**Cupriavidus metallidurans Rmet_0218 ABC-type transporter, periplasmic component: HAAT family**

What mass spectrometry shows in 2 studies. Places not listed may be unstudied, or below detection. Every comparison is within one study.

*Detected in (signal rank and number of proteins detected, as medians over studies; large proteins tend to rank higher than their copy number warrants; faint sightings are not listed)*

cultured cells | #670 of 1900 (2 studies, 460 to 880)

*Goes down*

copper (5 h) vs untreated, in Cupriavidus metallidurans CH34 cells in mineral water: 3.2× (n=3)
copper (24 h) vs untreated, in Cupriavidus metallidurans CH34 cells in mineral water: 5.6× (n=3)
copper (5 days) vs untreated, in Cupriavidus metallidurans CH34 cells in mineral water: 2.1× (n=3)
copper ions (2 days) vs untreated, in Cupriavidus metallidurans CH34 cells in mineral water: 8.1× (n=3)
copper ions (3 days) vs untreated, in Cupriavidus metallidurans CH34 cells in mineral water: 6.1× (n=3)
copper ions (4 days) vs untreated, in Cupriavidus metallidurans CH34 cells in mineral water: 4.7× (n=3)